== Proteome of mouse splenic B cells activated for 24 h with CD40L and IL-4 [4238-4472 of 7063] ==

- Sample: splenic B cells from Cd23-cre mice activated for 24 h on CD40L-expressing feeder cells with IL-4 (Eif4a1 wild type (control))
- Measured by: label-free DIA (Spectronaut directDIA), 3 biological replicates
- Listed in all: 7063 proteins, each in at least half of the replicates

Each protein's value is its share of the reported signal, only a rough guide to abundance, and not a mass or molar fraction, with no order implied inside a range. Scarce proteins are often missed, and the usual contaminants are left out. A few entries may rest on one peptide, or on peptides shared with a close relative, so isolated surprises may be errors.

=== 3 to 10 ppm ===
Abhd11 (sn-1-specific diacylglycerol lipase ABHD11) [Q8K4F5]; Abitram (Protein Abitram) [Q80ZQ9]; Acadsb (Short/branched chain specific acyl-CoA dehydrogenase, mitochondrial) [Q9DBL1]; Actr8 (Actin-related protein 8) [Q8R2S9]; Adam17 (Disintegrin and metalloproteinase domain-containing protein 17) [Q9Z0F8]; Agap2 (Arf-GAP with GTPase, ANK repeat and PH domain-containing protein 2) [Q3UHD9]; Alg10b (Dol-P-Glc:Glc(2)Man(9)GlcNAc(2)-PP-Dol alpha-1,2-glucosyltransferase) [Q3UGP8]; Alkbh3 (Alpha-ketoglutarate-dependent dioxygenase alkB homolog 3) [Q8K1E6]; Ambra1 (Activating molecule in BECN1-regulated autophagy protein 1) [A2AH22]; Aptx (Aprataxin) [Q7TQC5]; Arhgap9 (ArhGAP9) [Q1HDU4]; Arid4a (AT-rich interactive domain-containing protein 4A) [F8VPQ2]; Ascc1 (Activating signal cointegrator 1 complex subunit 1) [Q9D8Z1]; Asnsd1 (Asparagine synthetase domain-containing protein 1) [Q8BFS9].
Atpaf2 (ATP synthase mitochondrial F1 complex assembly factor 2) [Q91YY4]; Bach2 (Transcription regulator protein BACH2) [P97303]; Bag2 (BAG family molecular chaperone regulator 2) [Q91YN9]; Bcl2a1 (Bcl-2-related protein A1) [Q07440]; Borcs5 (BLOC-1-related complex subunit 5) [Q9D920]; Borcs6 (BLOC-1-related complex subunit 6) [Q9D6W8]; Brd9 (Bromodomain-containing protein 9) [Q3UQU0]; Bst2 (Bone marrow stromal antigen 2) [Q8R2Q8]; Cblb (E3 ubiquitin-protein ligase CBL-B) [Q3TTA7]; Ccdc88c (Protein Daple) [Q6VGS5]; Ccdc90b (Coiled-coil domain-containing protein 90B, mitochondrial) [Q8C3X2]; Cd36 (Platelet glycoprotein 4) [Q08857]; Cdc42se2 (CDC42 small effector protein 2) [Q8BGH7]; Cdca7 (Cell division cycle-associated protein 7) [Q9D0M2].
Cdca8 (Borealin) [Q8BHX3]; Cdk5rap2 (CDK5 regulatory subunit-associated protein 2) [Q8K389]; Cep97 (Centrosomal protein of 97 kDa) [Q9CZ62]; Cflar (CASP8 and FADD-like apoptosis regulator) [O35732]; Chtf18 (Chromosome transmission fidelity protein 18 homolog) [Q8BIW9]; Ciao1 (Probable cytosolic iron-sulfur protein assembly protein CIAO1) [Q99KN2]; Clybl (Citramalyl-CoA lyase, mitochondrial) [Q8R4N0]; Cnot4 (CCR4-NOT transcription complex subunit 4) [Q8BT14]; Commd1 (COMM domain-containing protein 1) [Q8K4M5]; Cox6a1 (Cytochrome c oxidase subunit 6A1, mitochondrial) [P43024]; Crbn (Protein cereblon) [Q8C7D2]; Cyb5r4 (Cytochrome b5 reductase 4) [Q3TDX8]; Dcaf11 (DDB1- and CUL4-associated factor 11) [Q91VU6]; Dcp2 (m7GpppN-mRNA hydrolase) [Q9CYC6].
Dctpp1 (dCTP pyrophosphatase 1) [Q9QY93]; Ddx19b (DEAD (Asp-Glu-Ala-Asp) box polypeptide 19b) [Q8R3C7]; Dennd1c (DENN domain-containing protein 1C) [Q8CFK6]; Dennd3 (DENN domain-containing protein 3) [A2RT67]; Dlgap4 (Disks large-associated protein 4) [B1AZP2]; Dnase2 (Deoxyribonuclease-2-alpha) [P56542]; Dnttip1 (Deoxynucleotidyltransferase terminal-interacting protein 1) [Q99LB0]; Eaf1 (ELL-associated factor 1) [Q9D4C5]; Ears2 (Nondiscriminating glutamyl-tRNA synthetase EARS2, mitochondrial) [Q9CXJ1]; Ebi3 (Interleukin-27 subunit beta) [O35228]; Ech1 (Delta(3,5)-Delta(2,4)-dienoyl-CoA isomerase, mitochondrial) [O35459]; Eci2 (Enoyl-CoA delta isomerase 2) [Q9WUR2]; Ei24 (Etoposide-induced protein 2.4) [Q61070]; Eif1ax (Eukaryotic translation initiation factor 1A, X-chromosomal) [Q8BMJ3].
Emc10 (ER membrane protein complex subunit 10) [Q3TAS6]; Epm2aip1 (EPM2A-interacting protein 1) [Q8VEH5]; Ergic3 (Endoplasmic reticulum-Golgi intermediate compartment protein 3) [Q9CQE7]; Exoc6 (Exocyst complex component 6) [Q8R313]; Fastkd2 (FAST kinase domain-containing protein 2, mitochondrial) [Q922E6]; Fignl1 (Fidgetin-like protein 1) [Q8BPY9]; Ftsj1 (tRNA (cytidine(32)/guanosine(34)-2'-O)-methyltransferase) [Q8CBC7]; Gatb (Glutamyl-tRNA(Gln) amidotransferase subunit B, mitochondrial) [Q99JT1]; Gcc1 (GRIP and coiled-coil domain-containing protein 1) [Q9D4H2]; Gdpgp1 (GDP-D-glucose phosphorylase 1) [Q3TLS3]; Gemin2 (Gem-associated protein 2) [Q9CQQ4]; Gemin6 (Gem-associated protein 6) [Q9CX53]; Gins1 (DNA replication complex GINS protein PSF1) [Q9CZ15]; Gipc1 (PDZ domain-containing protein GIPC1) [Q9Z0G0].
Glb1 (Beta-galactosidase) [P23780]; Golga4 (Golgin subfamily A member 4) [Q91VW5]; Gosr2 (Golgi SNAP receptor complex member 2) [O35166]; Gtf2h1 (General transcription factor IIH subunit 1) [Q9DBA9]; Haus1 (HAUS augmin-like complex subunit 1) [Q8BHX1]; Hax1 (HCLS1-associated protein X-1) [O35387]; Hbb-b1 (Hemoglobin subunit beta-1) [P02088]; Hint2 (Adenosine 5'-monophosphoramidase HINT2) [Q9D0S9]; Hira (Protein HIRA) [Q61666]; Hmgn3 (High mobility group nucleosome-binding domain-containing protein 3) [Q9DCB1]; Hook1 (Protein Hook homolog 1) [Q8BIL5]; Hspbap1 (HSPB1-associated protein 1) [Q8BK58]; Iap (IgE-binding protein) [P03975]; Iba57 (Iron-sulfur cluster assembly factor IBA57, mitochondrial) [Q8CAK1].
Il21r (Interleukin-21 receptor) [Q9JHX3]; Il2ra (Interleukin-2 receptor subunit alpha) [P01590]; Ing5 (Inhibitor of growth protein 5) [Q9D8Y8]; Iqcb1 (IQ calmodulin-binding motif-containing protein 1) [Q8BP00]; Irgq (Immunity-related GTPase family Q protein) [Q8VIM9]; Isca2 (Iron-sulfur cluster assembly 2 homolog, mitochondrial) [Q9DCB8]; Jagn1 (Protein jagunal homolog 1) [Q5XKN4]; Jak3 (Tyrosine-protein kinase JAK3) [Q62137]; Jmjd1c (Probable JmjC domain-containing histone demethylation protein 2C) [Q69ZK6]; Ksr1 (Kinase suppressor of Ras 1) [Q61097]; Leng8 (Leukocyte receptor cluster member 8 homolog) [Q8CBY3]; Letmd1 (LETM1 domain-containing protein 1) [Q924L1]; Limk2 (LIM domain kinase 2) [O54785]; Litaf (Lipopolysaccharide-induced tumor necrosis factor-alpha factor homolog) [Q9JLJ0].
Lmf1 (Lipase maturation factor 1) [Q3U3R4]; Lrrc57 (Leucine-rich repeat-containing protein 57) [Q9D1G5]; Lrrc8c (Volume-regulated anion channel subunit LRRC8C) [Q8R502]; Lsm1 (U6 snRNA-associated Sm-like protein LSm1) [Q8VC85]; Lsm14b (Protein LSM14 homolog B) [Q8CGC4]; Mafg (Transcription factor MafG) [O54790]; Map2k6 (Dual specificity mitogen-activated protein kinase kinase 6) [P70236]; Map3k7 (Mitogen-activated protein kinase kinase kinase 7) [Q62073]; Marchf5 (E3 ubiquitin-protein ligase MARCHF5) [Q3KNM2]; Mcm10 (Protein MCM10 homolog) [Q0VBD2]; Med6 (Mediator of RNA polymerase II transcription subunit 6) [Q921D4]; Mga (MAX gene-associated protein) [A2AWL7]; Mgat1 (Alpha-1,3-mannosyl-glycoprotein 2-beta-N-acetylglucosaminyltransferase) [P27808]; Mon1b (Vacuolar fusion protein MON1 homolog B) [Q8BMQ8].
Mpg (DNA-3-methyladenine glycosylase) [Q04841]; Mpi (Mannose-6-phosphate isomerase) [Q924M7]; Mrpl48 (Large ribosomal subunit protein mL48) [Q8JZS9]; Mrps11 (Small ribosomal subunit protein uS11m) [Q9DCA2]; Mtmr4 (Phosphatidylinositol-3,5-bisphosphate 3-phosphatase MTMR4) [Q91XS1]; Mtss1 (Protein MTSS 1) [Q8R1S4]; Naf1 (H/ACA ribonucleoprotein complex non-core subunit NAF1) [Q3UMQ8]; Nagk (N-acetyl-D-glucosamine kinase) [Q9QZ08]; Nanp (N-acylneuraminate-9-phosphatase) [Q9CPT3]; Ndufa3 (NADH dehydrogenase [ubiquinone] 1 alpha subcomplex subunit 3) [Q9CQ91]; Ndufb8 (NADH dehydrogenase [ubiquinone] 1 beta subcomplex subunit 8, mitochondrial) [Q9D6J5]; Neil1 (Endonuclease 8-like 1) [Q8K4Q6]; Nfkbib (NF-kappa-B inhibitor beta) [Q60778]; Nfx1 (Transcriptional repressor NF-X1) [B1AY10].
Ngly1 (Peptide-N(4)-(N-acetyl-beta-glucosaminyl)asparagine amidase) [Q9JI78]; Nmt2 (Glycylpeptide N-tetradecanoyltransferase 2) [O70311]; Nopchap1 (NOP protein chaperone 1) [Q9CX66]; Nrde2 (Nuclear exosome regulator NRDE2) [Q80XC6]; Nsmce2 (E3 SUMO-protein ligase NSE2) [Q91VT1]; Nsun4 (5-cytosine rRNA methyltransferase NSUN4) [Q9CZ57]; Nt5dc3 (5'-nucleotidase domain-containing protein 3) [Q3UHB1]; Nubpl (Iron-sulfur cluster transfer protein NUBPL) [Q9CWD8]; Oas1a (2'-5'-oligoadenylate synthase 1A) [P11928]; Odr4 (Protein odr-4 homolog) [Q4PJX1]; Osbpl2 (Oxysterol-binding protein-related protein 2) [Q8BX94]; Osbpl5 (Oxysterol-binding protein-related protein 5) [Q9ER64]; P01728 (Immunoglobulin lambda variable 2); P4ha1 (Prolyl 4-hydroxylase subunit alpha-1) [Q60715].
Pan2 (PAN2-PAN3 deadenylation complex catalytic subunit Pan2) [Q8BGF7]; Parp4 (Protein mono-ADP-ribosyltransferase PARP4) [E9PYK3]; Pcgf6 (Polycomb group RING finger protein 6) [Q99NA9]; Pde6d (Retinal rod rhodopsin-sensitive cGMP 3',5'-cyclic phosphodiesterase subunit delta) [O55057]; Pdk1 ([Pyruvate dehydrogenase (acetyl-transferring)] kinase isozyme 1, mitochondrial) [Q8BFP9]; Pex11b (Peroxisomal membrane protein 11B) [Q9Z210]; Pggt1b (Geranylgeranyl transferase type-1 subunit beta) [Q8BUY9]; Pgs1 (CDP-diacylglycerol--glycerol-3-phosphate 3-phosphatidyltransferase, mitochondrial) [Q8BHF7]; Phf10 (PHD finger protein 10) [Q9D8M7]; Phf14 (PHD finger protein 14) [Q9D4H9]; Plk1 (Serine/threonine-protein kinase PLK1) [Q07832]; Pmm1 (Phosphomannomutase 1) [O35621]; Pomp (Proteasome maturation protein) [Q9CQT5]; Pop4 (Ribonuclease P protein subunit p29) [Q9CR08].
Pou2af1 (POU domain class 2-associating factor 1) [Q64693]; Pou2f2 (POU domain, class 2, transcription factor 2) [Q00196]; Ppp1r11 (E3 ubiquitin-protein ligase PPP1R11) [Q8K1L5]; Prag1 (Inactive tyrosine-protein kinase PRAG1) [Q571I4]; Prickle1 (Prickle-like protein 1) [Q3U5C7]; Prkab1 (5'-AMP-activated protein kinase subunit beta-1) [Q9R078]; Prmt6 (Protein arginine N-methyltransferase 6) [Q6NZB1]; Ptp4a2 (Protein tyrosine phosphatase type IVA 2) [O70274]; Pxn (Paxillin) [Q8VI36]; Pycr1 (Pyrroline-5-carboxylate reductase 1, mitochondrial) [Q922W5]; Q80X32 (UPF0461 protein C5orf24 homolog); Rab22a (Ras-related protein Rab-22A) [P35285]; Rab30 (Ras-related protein Rab-30) [Q923S9]; Rabepk (Rab9 effector protein with kelch motifs) [Q8VCH5].
Rabggtb (Geranylgeranyl transferase type-2 subunit beta) [P53612]; Rad18 (E3 ubiquitin-protein ligase RAD18) [Q9QXK2]; Ralgapa1 (Ral GTPase-activating protein subunit alpha-1) [Q6GYP7]; Rgs10 (Regulator of G-protein signaling 10) [Q9CQE5]; Rin3 (Ras and Rab interactor 3) [P59729]; Rnf214 (RING finger protein 214) [Q8BFU3]; Romo1 (Reactive oxygen species modulator 1) [P60603]; Rpp14 (Ribonuclease P protein subunit p14) [Q9CQH8]; Rprd1a (Regulation of nuclear pre-mRNA domain-containing protein 1A) [Q8VDS4]; Rsbn1 (Lysine-specific demethylase 9) [Q80T69]; Rtn4ip1 (NAD(P)H oxidoreductase RTN4IP1, mitochondrial) [Q924D0]; Samd1 (Sterile alpha motif domain-containing protein 1) [D3YXK1]; Scd2 (Stearoyl-CoA desaturase 2) [P13011]; Selenos (Selenoprotein S) [Q9BCZ4].
Sgpp1 (Sphingosine-1-phosphate phosphatase 1) [Q9JI99]; Shcbp1 (SHC SH2 domain-binding protein 1) [Q9Z179]; Sigmar1 (Sigma non-opioid intracellular receptor 1) [O55242]; Slc35e1 (Solute carrier family 35 member E1) [Q8CD26]; Smap1 (Stromal membrane-associated protein 1) [Q91VZ6]; Smg5 (Nonsense-mediated mRNA decay factor SMG5) [Q6ZPY2]; Spart (Spartin) [Q8R1X6]; Specc1l (Cytospin-A) [Q2KN98]; Spg7 (Mitochondrial inner membrane m-AAA protease component paraplegin) [Q3ULF4]; Sphk2 (Sphingosine kinase 2) [Q9JIA7]; Spi1 (Transcription factor PU.1) [P17433]; Srgap2 (SLIT-ROBO Rho GTPase-activating protein 2) [Q91Z67]; Ssr3 (Translocon-associated protein subunit gamma) [Q9DCF9]; Stx4 (Syntaxin-4) [P70452].
Supt7l (STAGA complex 65 subunit gamma) [Q9CZV5]; Taf2 (Transcription initiation factor TFIID subunit 2) [Q8C176]; Taf5l (TAF5-like RNA polymerase II p300/CBP-associated factor-associated factor 65 kDa subunit 5L) [Q91WQ5]; Taf8 (Transcription initiation factor TFIID subunit 8) [Q9EQH4]; Tbpl1 (TATA box-binding protein-like 1) [P62340]; Tcf20 (Transcription factor 20) [Q9EPQ8]; Tdrd3 (Tudor domain-containing protein 3) [Q91W18]; Timm17a (Mitochondrial import inner membrane translocase subunit Tim17-A) [Q9Z0V8]; Timm21 (Mitochondrial import inner membrane translocase subunit Tim21) [Q8CCM6]; Tlr7 (Toll-like receptor 7) [P58681]; Tmem168 (Transmembrane protein 168) [Q91VX9]; Tmem258 (Dolichyl-diphosphooligosaccharide--protein glycosyltransferase subunit TMEM258) [P61166]; Tmem70 (Transmembrane protein 70, mitochondrial) [Q921N7]; Tnks1bp1 (182 kDa tankyrase-1-binding protein) [P58871].
Tor1a (Torsin-1A) [Q9ER39]; Tp53rkb (EKC/KEOPS complex subunit Tp53rkb) [Q99PW4]; Traf6 (TNF receptor-associated factor 6) [P70196]; Trim14 (Tripartite motif-containing protein 14) [Q8BVW3]; Trim27 (Zinc finger protein RFP) [Q62158]; Trim34a (E3 ubiquitin-protein ligase TRIM34A) [Q99PP6]; Tsen2 (tRNA-splicing endonuclease subunit Sen2) [Q6P7W5]; Tsen34 (tRNA-splicing endonuclease subunit Sen34) [Q8BMZ5]; Tsr3 (18S rRNA aminocarboxypropyltransferase) [Q5HZH2]; Tyk2 (Non-receptor tyrosine-protein kinase TYK2) [Q9R117]; Tyw1 (S-adenosyl-L-methionine-dependent tRNA 4-demethylwyosine synthase TYW1) [Q8BJM7]; Ube2r2 (Ubiquitin-conjugating enzyme E2 R2) [Q6ZWZ2]; Ube2t (Ubiquitin-conjugating enzyme E2 T) [Q9CQ37]; Ubr3 (E3 ubiquitin-protein ligase UBR3) [Q5U430].
Vwf (von Willebrand factor) [Q8CIZ8]; Wipi2 (WD repeat domain phosphoinositide-interacting protein 2) [Q80W47]; Xpc (DNA repair protein complementing XP-C cells homolog) [P51612]; Zbtb7a (Zinc finger and BTB domain-containing protein 7A) [O88939]; Zcchc17 (Zinc finger CCHC domain-containing protein 17) [Q9ESX4]; Zfand6 (AN1-type zinc finger protein 6) [Q9DCH6]; Zfc3h1 (Zinc finger, C3H1-type-containing) [B2RT41]; Zhx2 (Zinc fingers and homeoboxes protein 2) [Q8C0C0]; Znf281 (Zinc finger protein 281) [Q99LI5]; Znrd2 (Protein ZNRD2) [P56873]; Zyg11b (Protein zyg-11 homolog B) [Q3UFS0].